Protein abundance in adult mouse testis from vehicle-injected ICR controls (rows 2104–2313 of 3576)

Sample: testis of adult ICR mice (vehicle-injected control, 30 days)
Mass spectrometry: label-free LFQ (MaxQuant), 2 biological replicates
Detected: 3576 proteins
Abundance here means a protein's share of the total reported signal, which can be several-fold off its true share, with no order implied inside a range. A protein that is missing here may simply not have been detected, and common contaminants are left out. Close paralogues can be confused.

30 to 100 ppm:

| gene | accession | protein name |
| --- | --- | --- |
| Acot13 | Q9CQR4 | Acyl-coenzyme A thioesterase 13 |
| Actrt2 | Q9D9L5 | Actin-related protein T2 |
| Aspn | Q99MQ4 | Asporin |
| Clptm1l | Q8BXA5 | Lipid scramblase CLPTM1L |
| Creg1 | O88668 | Protein CREG1 |
| Fads1 | Q920L1 | Acyl-CoA (8-3)-desaturase |
| Gstz1 | Q9WVL0 | Maleylacetoacetate isomerase |
| Lcmt1 | A2RTH5 | Leucine carboxyl methyltransferase 1 |
| Lrrc37a | B1AWG4 | Leucine rich repeat containing 37A |
| Naa25 | Q8BWZ3 | N-alpha-acetyltransferase 25, NatB auxiliary subunit |
| Pacsin2 | Q9WVE8 | Protein kinase C and casein kinase substrate in neurons protein 2 |
| Pcyox1 | Q9CQF9 | Prenylcysteine oxidase 1 |
| Prm3 | Q62100 | Protamine-3 |
| Rheb | Q921J2 | GTP-binding protein Rheb |
| Shtn1 | Q8K2Q9 | Shootin-1 |
| Syvn1 | Q9DBY1 | E3 ubiquitin-protein ligase synoviolin |
| Tmsb4x | P20065 | Thymosin beta-4 |
| Tpmt | O55060 | Thiopurine S-methyltransferase |

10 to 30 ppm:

| symbol | accession | protein name |
| --- | --- | --- |
| Aamp | Q3TJ22 | Angio-associated migratory cell protein |
| Acad11 | Q80XL6 | Acyl-CoA dehydrogenase family member 11 |
| Acbd3 | Q8BMP6 | Golgi resident protein GCP60 |
| Ace3 | D0G895 | Angiotensin-converting enzyme-like protein Ace3 |
| Add3 | Q9QYB5 | Gamma-adducin |
| Ahnak2 | F7CVJ5 |  |
| Akap8 | Q9DBR0 | A-kinase anchor protein 8 |
| Alg2 | Q9DBE8 | Alpha-1,3/1,6-mannosyltransferase ALG2 |
| Angel1 | Q8VCU0 | Protein angel homolog 1 |
| Anxa1 | P10107 | Annexin A1 |
| Appl1 | Q8K3H0 | DCC-interacting protein 13-alpha |
| Arfgap2 | Q99K28 | ADP-ribosylation factor GTPase-activating protein 2 |
| Arfgap3 | Q9D8S3 | ADP-ribosylation factor GTPase-activating protein 3 |
| Arhgap29 | Q8CGF1 | Rho GTPase-activating protein 29 |
| Armc3 | A2AU72 | Armadillo repeat-containing protein 3 |
| As3mt | Q91WU5 | Arsenite methyltransferase |
| Atg3 | Q9CPX6 | Ubiquitin-like-conjugating enzyme ATG3 |
| Atp1b1 | P14094 | Sodium/potassium-transporting ATPase subunit beta-1 |
| AU015836 | B2RUM3 | Mitochondrial intermembrane space import and assembly protein 40 |
| BB014433 | Q8C5R5 | Expressed sequence BB014433 |
| Bbs2 | Q9CWF6 | BBSome complex member BBS2 |
| Bola2 | Q8BGS2 | BolA-like protein 2 |
| Bspry | Q80YW5 | B box and SPRY domain-containing protein |
| Cast | P51125 | Calpastatin |
| Cbx5 | Q61686 | Chromobox protein homolog 5 |
| Ccdc13 | D3YV10 | Coiled-coil domain-containing protein 13 |
| Ccz1 | Q8C1Y8 | Vacuolar fusion protein CCZ1 homolog |
| Cfap298 | Q8BL95 | Cilia- and flagella-associated protein 298 |
| Chchd10 | Q7TNL9 | Coiled-coil-helix-coiled-coil-helix domain containing 10 |
| Chid1 | Q922Q9 | Chitinase domain-containing protein 1 |
| Cluap1 | Q8R3P7 | Clusterin-associated protein 1 |
| Cog7 | Q3UM29 | Conserved oligomeric Golgi complex subunit 7 |
| Cpsf1 | Q9EPU4 | Cleavage and polyadenylation specificity factor subunit 1 |
| Cpsf2 | O35218 | Cleavage and polyadenylation specificity factor subunit 2 |
| Cstf3 | Q99LI7 | Cleavage stimulation factor subunit 3 |
| Ctnnbl1 | Q9CWL8 | Beta-catenin-like protein 1 |
| Ctsh | P49935 | Pro-cathepsin H |
| Cul4a | Q3TCH7 | Cullin-4A |
| Cyfip1 | Q7TMB8 | Cytoplasmic FMR1-interacting protein 1 |
| Dazl | Q64368 | Deleted in azoospermia-like |
| Dctn4 | Q8CBY8 | Dynactin subunit 4 |
| Defb19 | Q8K3I8 | Beta-defensin 19 |
| Dlgap4 | B1AZP2 | Disks large-associated protein 4 |
| Dnaaf10 | Q8BGF3 | Dynein axonemal assembly factor 10 |
| Dnah7a | E9Q0T8 | Dynein axonemal heavy chain 7 |
| Dnai1 | Q8C0M8 | Dynein axonemal intermediate chain 1 |
| Dnajb6 | O54946 | DnaJ homolog subfamily B member 6 |
| Dnm3 | Q8BZ98 | Dynamin-3 |
| Dnph1 | Q80VJ3 | 5-hydroxymethyl-dUMP N-hydrolase |
| Ehd2 | Q8BH64 | EH domain-containing protein 2 |
| Eif2b2 | Q99LD9 | Translation initiation factor eIF2B subunit beta |
| Entpd2 | O55026 | Ectonucleoside triphosphate diphosphohydrolase 2 |
| Erlec1 | Q8VEH8 | Endoplasmic reticulum lectin 1 |
| Fah | P35505 | Fumarylacetoacetase |
| FAM120A | Q6A0A9 | Constitutive coactivator of PPAR-gamma-like protein 1 |
| Fermt2 | Q8CIB5 | Fermitin family homolog 2 |
| Fip1l1 | Q9D824 | Pre-mRNA 3'-end-processing factor FIP1 |
| Fmr1 | P35922 | Fragile X messenger ribonucleoprotein 1 |
| Fyco1 | Q8VDC1 | FYVE and coiled-coil domain-containing protein 1 |
| Galnt3 | P70419 | Polypeptide N-acetylgalactosaminyltransferase 3 |
| Ghitm | Q91VC9 | Growth hormone-inducible transmembrane protein |
| Glb1l3 | A2RSQ1 | Beta-galactosidase-1-like protein 3 |
| Glipr1l3 | A0A1W2P7V2 | GLI pathogenesis-related 1 like 3 |
| Gm7073 | E9QAS1 | Predicted gene 7073 |
| Gml2 | A0A087WST8 | Glycosylphosphatidylinositol anchored molecule like 2 |
| Gmppb | Q8BTZ7 | Mannose-1-phosphate guanylyltransferase catalytic subunit beta |
| Gnaq | P21279 | Guanine nucleotide-binding protein G(q) subunit alpha |
| Gtf2e2 | Q9D902 | General transcription factor IIE subunit 2 |
| Gtsf1l | Q9CWD0 | Gametocyte-specific factor 1-like |
| H1f10 | Q80ZM5 | H1 histone family, member X |
| Hdgfl3 | Q9JMG7 | Hepatoma-derived growth factor-related protein 3 |
| Hint2 | Q9D0S9 | Adenosine 5'-monophosphoramidase HINT2 |
| Hm13 | Q9D8V0 | Signal peptide peptidase |
| Hmbs | P22907 | Porphobilinogen deaminase |
| Hmgb3 | O54879 | High mobility group protein B3 |
| Hmgn5 | Q9JL35 | High mobility group nucleosome-binding domain-containing protein 5 |
| Hspa1a/Hspa1b | Q61696 | Heat shock 70 kDa protein 1A |
| Ift56 | Q8BS45 | Intraflagellar transport protein 56 |
| Igbp1 | Q61249 | Immunoglobulin-binding protein 1 |
| Ighv9-1 | A0A075B5S1 | Immunoglobulin heavy variable 9-1 |
| Lactb | Q9EP89 | Serine beta-lactamase-like protein LACTB, mitochondrial |
| Lbr | Q3U9G9 | Delta(14)-sterol reductase LBR |
| Lcn5 | A2AJB7 | Epididymal-specific lipocalin-5 |
| Lgmn | O89017 | Legumain |
| Lrrfip2 | Q91WK0 | Leucine-rich repeat flightless-interacting protein 2 |
| Luc7l3 | Q5SUF2 | Luc7-like protein 3 |
| Lyzl4 | Q9D925 | Lysozyme-like protein 4 |
| Map7 | O88735 | Ensconsin |
| Mat2b | Q99LB6 | Methionine adenosyltransferase 2 subunit beta |
| Mcm3 | P25206 | DNA replication licensing factor MCM3 |
| Mcrip1 | Q3UGS4 | Mapk-regulated corepressor-interacting protein 1 |
| Mia3 | Q8BI84 | Transport and Golgi organization protein 1 homolog |
| Mmut | P16332 | Methylmalonyl-CoA mutase, mitochondrial |
| Mogs | Q80UM7 | Mannosyl-oligosaccharide glucosidase |
| Mov10 | P23249 | Putative helicase MOV-10 |
| Mrto4 | Q9D0I8 | mRNA turnover protein 4 homolog |
| Mtco1 | P00397 | Cytochrome c oxidase subunit 1 |
| Mtnd4 | P03911 | NADH-ubiquinone oxidoreductase chain 4 |
| Mtx1 | P47802 | Metaxin-1 |
| Naa50 | Q6PGB6 | N-alpha-acetyltransferase 50 |
| Napg | Q9CWZ7 | Gamma-soluble NSF attachment protein |
| Ncbp2 | Q9CQ49 | Nuclear cap-binding protein subunit 2 |
| Ndrg1 | Q62433 | Protein NDRG1 |
| Ndufb1 | P0DN34 | NADH dehydrogenase [ubiquinone] 1 beta subcomplex subunit 1 |
| Ndufb11 | O09111 | NADH dehydrogenase [ubiquinone] 1 beta subcomplex subunit 11, mitochondrial |
| Ndufb3 | Q9CQZ6 | NADH dehydrogenase [ubiquinone] 1 beta subcomplex subunit 3 |
| Ndufc2 | Q9CQ54 | NADH dehydrogenase [ubiquinone] 1 subunit C2 |
| Ndufv3 | Q8BK30 | NADH dehydrogenase [ubiquinone] flavoprotein 3, mitochondrial |
| Nfu1 | Q9QZ23 | NFU1 iron-sulfur cluster scaffold homolog, mitochondrial |
| Nid1 | P10493 | Nidogen-1 |
| Nmt1 | O70310 | Glycylpeptide N-tetradecanoyltransferase 1 |
| Nsun2 | Q1HFZ0 | RNA cytosine C(5)-methyltransferase NSUN2 |
| Nudcd3 | Q8R1N4 | NudC domain-containing protein 3 |
| Nup210l | Q9D2F7 | Nuclear pore membrane glycoprotein 210-like |
| Ogfr | Q99PG2 | Opioid growth factor receptor |
| Os9 | Q8K2C7 | Protein OS-9 |
| P01638 | P01638 | Ig kappa chain V-V region L6 |
| Pcyt2 | Q922E4 | Ethanolamine-phosphate cytidylyltransferase |
| Pde6d | O55057 | Retinal rod rhodopsin-sensitive cGMP 3',5'-cyclic phosphodiesterase subunit delta |
| Pdlim1 | O70400 | PDZ and LIM domain protein 1 |
| Pgam5 | Q8BX10 | Serine/threonine-protein phosphatase PGAM5, mitochondrial |
| Phospho2 | Q9D9M5 | Pyridoxal phosphate phosphatase PHOSPHO2 |
| Pigs | Q6PD26 | GPI-anchor transamidase component PIGS |
| Pigt | Q8BXQ2 | GPI-anchor transamidase component PIGT |
| Pnkp | Q9JLV6 | Bifunctional polynucleotide phosphatase/kinase |
| Poldip2 | Q91VA6 | Polymerase delta-interacting protein 2 |
| Ppm1a | P49443 | Protein phosphatase 1A |
| Ppp1r14bl | Q14BX6 | Protein phosphatase 1 regulatory subunit 14 |
| Prpsap2 | Q8R574 | Phosphoribosyl pyrophosphate synthase-associated protein 2 |
| Pyroxd2 | Q3U4I7 | Pyridine nucleotide-disulfide oxidoreductase domain-containing protein 2 |
| Q80Y39 | Q80Y39 | Uncharacterized protein C10orf62 homolog |
| Rab5a | Q9CQD1 | Ras-related protein Rab-5A |
| Rabep2 | Q91WG2 | Rab GTPase-binding effector protein 2 |
| Rabepk | Q8VCH5 | Rab9 effector protein with kelch motifs |
| Rad23a | P54726 | UV excision repair protein RAD23 homolog A |
| Raver1 | Q9CW46 | Ribonucleoprotein PTB-binding 1 |
| Rbbp7 | Q60973 | Histone-binding protein RBBP7 |
| Rbm25 | B2RY56 | RNA-binding protein 25 |
| Rbm27 | Q5SFM8 | RNA-binding protein 27 |
| Rbx1 | P62878 | E3 ubiquitin-protein ligase RBX1 |
| Reep6 | Q9JM62 | Receptor expression-enhancing protein 6 |
| Rer1 | Q9CQU3 | Protein RER1 |
| Rexo2 | Q9D8S4 | Oligoribonuclease, mitochondrial |
| Rmdn3 | Q3UJU9 | Regulator of microtubule dynamics protein 3 |
| Rnf151 | Q9CQ29 | RING finger protein 151 |
| Rpgr | Q9R0X5 | X-linked retinitis pigmentosa GTPase regulator |
| S100a11 | P50543 | Protein S100-A11 |
| Sar1b | Q9CQC9 | Small COPII coat GTPase SAR1B |
| Sart1 | Q9Z315 | U4/U6.U5 tri-snRNP-associated protein 1 |
| Scarb2 | O35114 | Lysosome membrane protein 2 |
| Serpina5 | P70458 | Plasma serine protease inhibitor |
| Sf3b4 | Q8QZY9 | Splicing factor 3B subunit 4 |
| Smap | Q9R0P4 | Small acidic protein |
| Smc3 | Q9CW03 | Structural maintenance of chromosomes protein 3 |
| Smco2 | Q9DA21 | Single-pass membrane and coiled-coil domain-containing protein 2 |
| Snw1 | Q9CSN1 | SNW domain-containing protein 1 |
| Sorbs3 | Q9R1Z8 | Vinexin |
| Sort1 | Q6PHU5 | Sortilin |
| Spag9 | Q58A65 | C-Jun-amino-terminal kinase-interacting protein 4 |
| Spata21 | Q8BHW6 | Spermatogenesis-associated protein 21 |
| Spata31f3 | Q80YD3 | Protein SPATA31F3 |
| Sppl2c | A2A6C4 | Signal peptide peptidase-like 2C |
| Srp19 | Q9D7A6 | Signal recognition particle 19 kDa protein |
| Stambp | Q9CQ26 | STAM-binding protein |
| Sts | P50427 | Steryl-sulfatase |
| Tbc1d15 | Q9CXF4 | TBC1 domain family member 15 |
| Tekt1 | Q9DAJ2 | Tektin-1 |
| Tex22 | Q9D9U4 | Testis-expressed protein 22 |
| Timm9 | Q9WV98 | Mitochondrial import inner membrane translocase subunit Tim9 |
| Tiprl | Q8BH58 | TIP41-like protein |
| Tmem167a | Q9CR64 | Protein kish-A |
| Trappc11 | B2RXC1 | Trafficking protein particle complex subunit 11 |
| Trappc3 | O55013 | Trafficking protein particle complex subunit 3 |
| Trappc6b | Q9D289 | Trafficking protein particle complex subunit 6B |
| Trmt10a | Q8C1Z8 | tRNA methyltransferase 10 homolog A |
| Ttr | P07309 | Transthyretin |
| Tuba4a | P68368 | Tubulin alpha-4A chain |
| Tulp2 | P46686 | Tubby-related protein 2 |
| Uap1l1 | Q3TW96 | UDP-N-acetylhexosamine pyrophosphorylase-like protein 1 |
| Ube2v1 | Q9CZY3 | Ubiquitin-conjugating enzyme E2 variant 1 |
| Ube3a | O08759 | Ubiquitin-protein ligase E3A |
| Ubl4b | Q9CQ84 | Ubiquitin-like protein 4B |
| Usp19 | Q3UJD6 | Ubiquitin carboxyl-terminal hydrolase 19 |
| Utrn | E9Q6R7 | Utrophin |
| Vcf2 | E9PZH0 | VCP nuclear cofactor family member 2 |
| Vwa8 | Q8CC88 | von Willebrand factor A domain-containing protein 8 |
| Wdr13 | Q91V09 | WD repeat-containing protein 13 |
| Wdr26 | Q8C6G8 | WD repeat-containing protein 26 |
| Xpo5 | Q924C1 | Exportin-5 |
| Zfr | O88532 | Zinc finger RNA-binding protein |
| Zmpste24 | Q80W54 | CAAX prenyl protease 1 homolog |
| Znf638 | Q61464 | Zinc finger protein 638 |